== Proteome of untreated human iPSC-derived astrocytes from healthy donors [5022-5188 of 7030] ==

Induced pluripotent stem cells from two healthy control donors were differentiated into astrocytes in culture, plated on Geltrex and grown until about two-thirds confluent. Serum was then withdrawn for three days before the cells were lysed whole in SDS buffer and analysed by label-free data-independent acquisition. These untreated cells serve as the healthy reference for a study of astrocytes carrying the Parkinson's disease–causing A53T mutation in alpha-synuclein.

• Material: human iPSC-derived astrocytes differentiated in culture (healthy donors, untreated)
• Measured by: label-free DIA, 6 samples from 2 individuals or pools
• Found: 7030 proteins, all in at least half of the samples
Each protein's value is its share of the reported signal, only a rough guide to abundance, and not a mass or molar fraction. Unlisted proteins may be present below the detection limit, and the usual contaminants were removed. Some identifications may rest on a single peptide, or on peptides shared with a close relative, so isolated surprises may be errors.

5022. PFKFB3 (6-phosphofructo-2-kinase/fructose-2,6-bisphosphatase 3) [Q16875]  14 ppm
5023. MORC3 (MORC family CW-type zinc finger protein 3) [Q14149]  14 ppm
5024. RPRD2 (Regulation of nuclear pre-mRNA domain-containing protein 2) [Q5VT52]  14 ppm
5025. VKORC1L1 (Vitamin K epoxide reductase complex subunit 1-like protein 1) [Q8N0U8]  14 ppm, seen in 4 of 6
5026. BRD9 (Bromodomain-containing protein 9) [Q9H8M2]  14 ppm, seen in 5 of 6
5027. CSNK1G2/CSNK1G1 (Casein kinase I isoform gamma-2) [P78368]  14 ppm
5028. TNRC6B (Trinucleotide repeat-containing gene 6B protein) [Q9UPQ9]  14 ppm
5029. PANK2/PANK3 (Pantothenate kinase 2, mitochondrial) [Q9BZ23]  14 ppm
5030. POLR1D (DNA-directed RNA polymerases I and III subunit RPAC2) [P0DPB6]  14 ppm
5031. EPHB4 (Ephrin type-B receptor 4) [P54760]  14 ppm
5032. ELP4 (Elongator complex protein 4) [Q96EB1]  14 ppm
5033. PDCD6 (Programmed cell death protein 6) [O75340]  14 ppm
5034. TARBP2 (RISC-loading complex subunit TARBP2) [Q15633]  14 ppm
5035. ANGPTL2 (Angiopoietin-related protein 2) [Q9UKU9]  14 ppm
5036. GTF3C3 (General transcription factor 3C polypeptide 3) [Q9Y5Q9]  14 ppm
5037. TEAD1/TEAD3 (Transcriptional enhancer factor TEF-1) [P28347]  14 ppm
5038. EIF4ENIF1 (Eukaryotic translation initiation factor 4E transporter) [Q9NRA8]  14 ppm
5039. UNG (Uracil-DNA glycosylase) [P13051]  14 ppm
5040. ZBTB8OS (Protein archease) [Q8IWT0]  14 ppm, seen in 5 of 6
5041. KLHL42 (Kelch-like protein 42) [Q9P2K6]  14 ppm
5042. TIMM29 (Mitochondrial import inner membrane translocase subunit Tim29) [Q9BSF4]  14 ppm
5043. PI4K2B (Phosphatidylinositol 4-kinase type 2-beta) [Q8TCG2]  14 ppm
5044. COQ5 (2-methoxy-6-polyprenyl-1,4-benzoquinol methylase, mitochondrial) [Q5HYK3]  14 ppm
5045. GRK5 (G protein-coupled receptor kinase 5) [P34947]  14 ppm
5046. CCDC59 (Thyroid transcription factor 1-associated protein 26) [Q9P031]  14 ppm
5047. PJA2 (E3 ubiquitin-protein ligase Praja-2) [O43164]  14 ppm
5048. TMPPE (Transmembrane protein with metallophosphoesterase domain) [Q6ZT21]  14 ppm
5049. FCF1 (rRNA-processing protein FCF1 homolog) [Q9Y324]  14 ppm, seen in 5 of 6
5050. FARS2 (Phenylalanine--tRNA ligase, mitochondrial) [O95363]  14 ppm
5051. PNPLA8 (Calcium-independent phospholipase A2-gamma) [Q9NP80]  14 ppm
5052. PIK3CA (Phosphatidylinositol 4,5-bisphosphate 3-kinase catalytic subunit alpha isoform) [P42336]  14 ppm
5053. BCL9L (B-cell CLL/lymphoma 9-like protein) [Q86UU0]  14 ppm, seen in 4 of 6
5054. KIF13A/KIF13B (Kinesin-like protein KIF13A) [Q9H1H9]  14 ppm
5055. SLC25A15 (Mitochondrial ornithine transporter 1) [Q9Y619]  14 ppm, seen in 5 of 6
5056. PARP12 (Protein mono-ADP-ribosyltransferase PARP12) [Q9H0J9]  14 ppm
5057. MED17 (Mediator of RNA polymerase II transcription subunit 17) [Q9NVC6]  14 ppm
5058. IFIT1 (Antiviral innate immune response effector IFIT1) [P09914]  14 ppm, seen in 5 of 6
5059. GABPA (GA-binding protein alpha chain) [Q06546]  14 ppm
5060. NOL3 (Nucleolar protein 3) [O60936]  14 ppm, seen in 5 of 6
5061. FURIN (Furin) [P09958]  14 ppm
5062. NSD3 (Histone-lysine N-methyltransferase NSD3) [Q9BZ95]  14 ppm, seen in 5 of 6
5063. OSBPL6 (Oxysterol-binding protein-related protein 6) [Q9BZF3]  14 ppm, seen in 5 of 6
5064. FZD1 (Frizzled-1) [Q9UP38]  14 ppm, seen in 4 of 6
5065. DCUN1D3 (DCN1-like protein 3) [Q8IWE4]  14 ppm
5066. CCDC127 (Coiled-coil domain-containing protein 127) [Q96BQ5]  14 ppm
5067. WDR19 (WD repeat-containing protein 19) [Q8NEZ3]  14 ppm
5068. MYO1D (Unconventional myosin-Id) [O94832]  14 ppm
5069. SCLY (Selenocysteine lyase) [Q96I15]  14 ppm
5070. MED23 (Mediator of RNA polymerase II transcription subunit 23) [Q9ULK4]  14 ppm
5071. FOXRED1 (FAD-dependent oxidoreductase domain-containing protein 1) [Q96CU9]  14 ppm
5072. RANBP10 (Ran-binding protein 10) [Q6VN20]  14 ppm
5073. SGTB (Small glutamine-rich tetratricopeptide repeat-containing protein beta) [Q96EQ0]  14 ppm
5074. SPIN1 (Spindlin-1) [Q9Y657]  14 ppm
5075. COPZ2 (Coatomer subunit zeta-2) [Q9P299]  14 ppm
5076. CROT (Peroxisomal carnitine O-octanoyltransferase) [Q9UKG9]  14 ppm
5077. FLYWCH2 (FLYWCH family member 2) [Q96CP2]  14 ppm
5078. MYH14 (Myosin-14) [Q7Z406]  14 ppm, seen in 5 of 6
5079. RCOR3 (REST corepressor 3) [Q9P2K3]  14 ppm
5080. ADAMTS14 (A disintegrin and metalloproteinase with thrombospondin motifs 14) [Q8WXS8]  14 ppm, seen in 5 of 6
5081. PDK2 ([Pyruvate dehydrogenase (acetyl-transferring)] kinase isozyme 2, mitochondrial) [Q15119]  14 ppm
5082. TNRC6A (Trinucleotide repeat-containing gene 6A protein) [Q8NDV7]  14 ppm
5083. CFAP90 (Cilia- and flagella-associated protein 90) [A4QMS7]  14 ppm, seen in 3 of 6
5084. TAB2 (TGF-beta-activated kinase 1 and MAP3K7-binding protein 2) [Q9NYJ8]  14 ppm
5085. MEGF8 (Multiple epidermal growth factor-like domains protein 8) [Q7Z7M0]  14 ppm
5086. ACAD10 (Acyl-CoA dehydrogenase family member 10) [Q6JQN1]  14 ppm
5087. PLIN2 (Perilipin-2) [Q99541]  14 ppm, seen in 5 of 6
5088. FAM133B (Protein FAM133B) [Q5BKY9]  14 ppm
5089. CRNKL1 (Crooked neck-like protein 1) [Q9BZJ0]  14 ppm
5090. ITGB7 (Integrin beta-7) [P26010]  14 ppm
5091. PIK3R1 (Phosphatidylinositol 3-kinase regulatory subunit alpha) [P27986]  14 ppm
5092. ARL2BP (ADP-ribosylation factor-like protein 2-binding protein) [Q9Y2Y0]  14 ppm
5093. TBC1D22B (TBC1 domain family member 22B) [Q9NU19]  14 ppm
5094. AKAP11 (A-kinase anchor protein 11) [Q9UKA4]  14 ppm
5095. CAMLG (Guided entry of tail-anchored proteins factor CAMLG) [P49069]  14 ppm
5096. IGSF8 (Immunoglobulin superfamily member 8) [Q969P0]  14 ppm
5097. PLPP2 (Phospholipid phosphatase 2) [O43688]  14 ppm, seen in 4 of 6
5098. GRAMD2B (GRAM domain-containing protein 2B) [Q96HH9]  14 ppm
5099. DOCK9 (Dedicator of cytokinesis protein 9) [Q9BZ29]  14 ppm
5100. TNS1 (Tensin-1) [Q9HBL0]  14 ppm
5101. ARFIP2 (Arfaptin-2) [P53365]  14 ppm
5102. SCAMP2 (Secretory carrier-associated membrane protein 2) [O15127]  14 ppm
5103. AGPAT4 (1-acyl-sn-glycerol-3-phosphate acyltransferase delta) [Q9NRZ5]  14 ppm
5104. DHX58 (ATP-dependent RNA helicase DHX58) [Q96C10]  14 ppm, seen in 5 of 6
5105. C6orf120 (UPF0669 protein C6orf120) [Q7Z4R8]  14 ppm
5106. MED16 (Mediator of RNA polymerase II transcription subunit 16) [Q9Y2X0]  14 ppm, seen in 5 of 6
5107. SRFBP1 (Serum response factor-binding protein 1) [Q8NEF9]  14 ppm
5108. RPAP1 (RNA polymerase II-associated protein 1) [Q9BWH6]  14 ppm
5109. ACBD5 (Acyl-CoA-binding domain-containing protein 5) [Q5T8D3]  14 ppm, seen in 5 of 6
5110. SFXN2 (Sideroflexin-2) [Q96NB2]  14 ppm, seen in 5 of 6
5111. BLOC1S3 (Biogenesis of lysosome-related organelles complex 1 subunit 3) [Q6QNY0]  14 ppm, seen in 5 of 6
5112. ARK2N (Protein ARK2N) [Q96B23]  14 ppm
5113. CIT (Citron Rho-interacting kinase) [O14578]  14 ppm, seen in 3 of 6
5114. PTPN13 (Tyrosine-protein phosphatase non-receptor type 13) [Q12923]  14 ppm
5115. SLC7A14 (Solute carrier family 7 member 14) [Q8TBB6]  14 ppm
5116. DMAP1 (DNA methyltransferase 1-associated protein 1) [Q9NPF5]  14 ppm
5117. ARG1 (Arginase-1) [P05089]  14 ppm, seen in 5 of 6
5118. MIX23 (Protein MIX23) [Q4VC31]  14 ppm
5119. MAX (Protein max) [P61244]  14 ppm
5120. REEP6 (Receptor expression-enhancing protein 6) [Q96HR9]  14 ppm, seen in 5 of 6
5121. TRIM38 (E3 ubiquitin-protein ligase TRIM38) [O00635]  14 ppm
5122. COIL (Coilin) [P38432]  14 ppm
5123. STAT5B (Signal transducer and activator of transcription 5B) [P51692]  14 ppm
5124. RICTOR (Rapamycin-insensitive companion of mTOR) [Q6R327]  14 ppm
5125. DCK (Deoxycytidine kinase) [P27707]  14 ppm
5126. SMYD5 (Protein-lysine N-trimethyltransferase SMYD5) [Q6GMV2]  14 ppm
5127. INPP5K (Inositol polyphosphate 5-phosphatase K) [Q9BT40]  14 ppm
5128. NFATC4 (Nuclear factor of activated T-cells, cytoplasmic 4) [Q14934]  14 ppm
5129. NFX1 (Transcriptional repressor NF-X1) [Q12986]  14 ppm
5130. RBM33 (RNA-binding protein 33) [Q96EV2]  14 ppm
5131. OXNAD1 (Oxidoreductase NAD-binding domain-containing protein 1) [Q96HP4]  14 ppm, seen in 4 of 6
5132. AP4B1 (AP-4 complex subunit beta-1) [Q9Y6B7]  14 ppm
5133. EXTL2 (Exostosin-like 2) [Q9UBQ6]  14 ppm
5134. FCHSD1 (F-BAR and double SH3 domains protein 1) [Q86WN1]  14 ppm
5135. UTP25 (U3 small nucleolar RNA-associated protein 25 homolog) [Q68CQ4]  14 ppm
5136. GXYLT1 (Glucoside xylosyltransferase 1) [Q4G148]  14 ppm
5137. DDHD2 (Triacylglycerol hydrolase DDHD2) [O94830]  14 ppm
5138. PTPRG (Receptor-type tyrosine-protein phosphatase gamma) [P23470]  14 ppm
5139. PACS2 (Phosphofurin acidic cluster sorting protein 2) [Q86VP3]  14 ppm
5140. AMPH (Amphiphysin) [P49418]  14 ppm, seen in 4 of 6
5141. ALS2 (Alsin) [Q96Q42]  14 ppm
5142. PTX3 (Pentraxin-related protein PTX3) [P26022]  14 ppm
5143. RCN3 (Reticulocalbin-3) [Q96D15]  14 ppm, seen in 4 of 6
5144. CDH6 (Cadherin-6) [P55285]  14 ppm
5145. RALGAPA1 (Ral GTPase-activating protein subunit alpha-1) [Q6GYQ0]  14 ppm
5146. RPS6KA2/RPS6KA6 (Ribosomal protein S6 kinase alpha-2) [Q15349]  14 ppm
5147. DUSP12 (Dual specificity protein phosphatase 12) [Q9UNI6]  14 ppm
5148. EPX (Eosinophil peroxidase) [P11678]  14 ppm, seen in 5 of 6
5149. PRKRIP1 (PRKR-interacting protein 1) [Q9H875]  14 ppm, seen in 5 of 6
5150. HTRA3 (Serine protease HTRA3) [P83110]  14 ppm
5151. DENND3 (DENN domain-containing protein 3) [A2RUS2]  14 ppm
5152. CCDC92 (Coiled-coil domain-containing protein 92) [Q53HC0]  14 ppm, seen in 5 of 6
5153. SMURF2 (E3 ubiquitin-protein ligase SMURF2) [Q9HAU4]  14 ppm
5154. MRPL32 (Large ribosomal subunit protein bL32m) [Q9BYC8]  14 ppm, seen in 5 of 6
5155. TMEM101 (Transmembrane protein 101) [Q96IK0]  14 ppm, seen in 5 of 6
5156. TBCK (TBC domain-containing protein kinase-like protein) [Q8TEA7]  14 ppm
5157. RELL1 (RELT-like protein 1) [Q8IUW5]  13 ppm
5158. WARS2 (Tryptophan--tRNA ligase, mitochondrial) [Q9UGM6]  13 ppm
5159. ANAPC5 (Anaphase-promoting complex subunit 5) [Q9UJX4]  13 ppm
5160. USP16 (Ubiquitin carboxyl-terminal hydrolase 16) [Q9Y5T5]  13 ppm
5161. MAMDC2 (MAM domain-containing protein 2) [Q7Z304]  13 ppm
5162. TMEM259 (Membralin) [Q4ZIN3]  13 ppm
5163. CIAO3 (Cytosolic iron-sulfur assembly component 3) [Q9H6Q4]  13 ppm, seen in 5 of 6
5164. TOMM22 (Mitochondrial import receptor subunit TOM22 homolog) [Q9NS69]  13 ppm
5165. STX2 (Syntaxin-2) [P32856]  13 ppm
5166. DDX31 (ATP-dependent DNA helicase DDX31) [Q9H8H2]  13 ppm
5167. NDUFAF1 (Complex I intermediate-associated protein 30, mitochondrial) [Q9Y375]  13 ppm
5168. ZFP91 (E3 ubiquitin-protein ligase ZFP91) [Q96JP5]  13 ppm
5169. RAB22A (Ras-related protein Rab-22A) [Q9UL26]  13 ppm
5170. SLC29A1 (Equilibrative nucleoside transporter 1) [Q99808]  13 ppm
5171. TAOK2 (Serine/threonine-protein kinase TAO2) [Q9UL54]  13 ppm
5172. SCAF11 (Protein SCAF11) [Q99590]  13 ppm
5173. POP4 (Ribonuclease P protein subunit p29) [O95707]  13 ppm
5174. FARP2 (FERM, ARHGEF and pleckstrin domain-containing protein 2) [O94887]  13 ppm, seen in 4 of 6
5175. B3GLCT (Beta-1,3-glucosyltransferase) [Q6Y288]  13 ppm
5176. ATG2B (Autophagy-related protein 2 homolog B) [Q96BY7]  13 ppm
5177. PRKAB2 (5'-AMP-activated protein kinase subunit beta-2) [O43741]  13 ppm
5178. TMEM87B (Transmembrane protein 87B) [Q96K49]  13 ppm
5179. UBR7 (Putative E3 ubiquitin-protein ligase UBR7) [Q8N806]  13 ppm, seen in 4 of 6
5180. SOX8 (Transcription factor SOX-8) [P57073]  13 ppm
5181. GALT (Galactose-1-phosphate uridylyltransferase) [P07902]  13 ppm
5182. PRPF39 (Pre-mRNA-processing factor 39) [Q86UA1]  13 ppm
5183. NVL (Nuclear valosin-containing protein-like) [O15381]  13 ppm
5184. MBD2 (Methyl-CpG-binding domain protein 2) [Q9UBB5]  13 ppm
5185. TK2 (Thymidine kinase 2, mitochondrial) [O00142]  13 ppm
5186. SIK3 (Serine/threonine-protein kinase SIK3) [Q9Y2K2]  13 ppm
5187. STX10 (Syntaxin-10) [O60499]  13 ppm
5188. RASSF8 (Ras association domain-containing protein 8) [Q8NHQ8]  13 ppm